otu1 (Putative ubiquitin thioesterase otu1) in Schizosaccharomyces pombe [O13974]

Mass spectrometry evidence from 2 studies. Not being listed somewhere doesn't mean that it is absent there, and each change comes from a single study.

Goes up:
- phosphate-free medium for 4 h vs before starvation — Schizosaccharomyces pombe whole-cell lysates — 1.3-fold
- phosphate-free medium for 8 h vs before starvation — Schizosaccharomyces pombe whole-cell lysates — 1.6-fold
- phosphate-free medium for 12 h vs before starvation — Schizosaccharomyces pombe whole-cell lysates — 1.7-fold
- phosphate-free medium for 24 h vs before starvation — Schizosaccharomyces pombe whole-cell lysates — 1.5-fold
- phosphate starvation for 12 h vs phosphate-replete medium — culture medium of Schizosaccharomyces pombe cells grown in defined synthetic medium for 12 h — 2.1-fold (n=3)